## Metabolites identified in fresh cherry tomato fruit from grocery stores

Whole cherry tomatoes (Solanum lycopersicum) bought at grocery stores were extracted in ethanol and analysed by reverse-phase LC-MS/MS in positive ion mode. Compounds were named by matching their fragment spectra to reference libraries, so the list covers only molecules that ionise well and have library spectra.

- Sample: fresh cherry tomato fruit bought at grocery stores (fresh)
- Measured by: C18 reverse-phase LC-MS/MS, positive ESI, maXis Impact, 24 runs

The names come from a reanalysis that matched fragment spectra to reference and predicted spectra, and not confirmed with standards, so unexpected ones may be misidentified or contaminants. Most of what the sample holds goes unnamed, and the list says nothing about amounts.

| name | runs identified in |
| --- | --- |
| Tryptophan | 24/24 |
| Citric acid | 15/24 |
| Guanine | 12/24 |
| Feruloylputrescine | 11/24 |
| Tyrosine | 8/24 |
| 1-beta-D-Glucopyranosyl-tryptophan | 4/24 |
| Tomatidine | 3/24 |
| Feruloyltyramine | 2/24 |
| N6-Threonylcarbamoyladenosine | 2/24 |

Hydroxycinnamic acid amides such as feruloylputrescine and feruloyltyramine appear alongside aromatic amino acids and a glucosylated tryptophan, all of which have been reported in tomato fruit. Tomatidine is the aglycone of tomatine, the main steroidal glycoalkaloid of tomato, and may partly arise from fragmentation of the glycoside in the ion source.